**Haloferax volcanii tfeA transcription initiation factor TFE alpha subunit**

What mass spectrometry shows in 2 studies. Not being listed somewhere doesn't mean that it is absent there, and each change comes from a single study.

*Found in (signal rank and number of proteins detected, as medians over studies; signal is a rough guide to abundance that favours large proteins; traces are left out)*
- cultured cells | #520 of 2200 (1 study)

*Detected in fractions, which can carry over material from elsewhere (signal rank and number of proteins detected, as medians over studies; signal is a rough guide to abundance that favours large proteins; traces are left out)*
- cultured cells, soluble fraction | #140 of 2200 (1 study)
- cultured cells, membranes | #320 of 2200 (1 study)